CHLRE_02g098250v5 DUF2470 domain-containing protein, Chlamydomonas reinhardtii

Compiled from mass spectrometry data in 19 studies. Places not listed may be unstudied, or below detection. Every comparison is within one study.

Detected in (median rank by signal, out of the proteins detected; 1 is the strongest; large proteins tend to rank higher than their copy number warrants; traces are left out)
- cultured cells	#820 of 2600 (17 studies, middle half 760 to 930)

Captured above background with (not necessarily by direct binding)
- HA-tagged uL5 pull-down (chloramphenicol) vs untagged control pull-down — anti-HA pull-downs from Chlamydomonas reinhardtii cells — 6.5x (n=3)
- uL5c-HA pull-down vs untagged control, both after 15 min at 40 °C — anti-HA pull-downs of plastid ribosomes (uL5c-HA) from Chlamydomonas reinhardtii CC-1690 cells vs anti-HA pull-downs from Chlamydomonas reinhardtii CC-1690 cells without HA-tagged protein — 16x (n=3)
- uL5c-HA pull-down vs untagged control, both after 180 min at 40 °C — anti-HA pull-downs of plastid ribosomes (uL5c-HA) from Chlamydomonas reinhardtii CC-1690 cells vs anti-HA pull-downs from Chlamydomonas reinhardtii CC-1690 cells without HA-tagged protein — 47x (n=3)